**Daphnia magna APZ42_017189 (Sulfotransferase family cytosolic 1B member)**

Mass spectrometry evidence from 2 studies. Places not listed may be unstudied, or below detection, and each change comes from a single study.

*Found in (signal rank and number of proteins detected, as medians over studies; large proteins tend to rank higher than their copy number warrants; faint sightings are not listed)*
  gut  rank 30 of 5000 (1 study)
  whole body  rank 56 of 4400 (1 study)
  whole organism  rank 480 of 2300 (1 study)

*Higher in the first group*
  whole Daphnia magna | polystyrene microplastics vs control | 5.9-fold (n=5)